Dcaf5 (DDB1 and CUL4 associated factor 5), Rattus norvegicus

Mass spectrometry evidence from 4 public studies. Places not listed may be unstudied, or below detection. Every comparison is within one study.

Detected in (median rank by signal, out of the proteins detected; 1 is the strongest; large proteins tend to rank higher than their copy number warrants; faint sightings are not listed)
- NR8383 cells  #2500 of 6000 (1 study)
- cultured neuronal cells  #3400 of 6300 (1 study)
- primitive heart tube  #4500 of 7100 (1 study)
- bone marrow mesenchymal stromal cells  #4700 of 7300 (1 study)